**NCU05488 – RNA-binding protein Vip1, Neurospora crassa**

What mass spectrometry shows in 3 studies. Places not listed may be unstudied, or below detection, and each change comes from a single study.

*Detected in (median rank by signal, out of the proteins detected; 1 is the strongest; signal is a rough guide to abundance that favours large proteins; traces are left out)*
• conidia | #96 of 3600 (1 study)
• cultured cells | #270 of 3200 (2 studies, 94 to 450)
• mycelium | #310 of 3600 (1 study)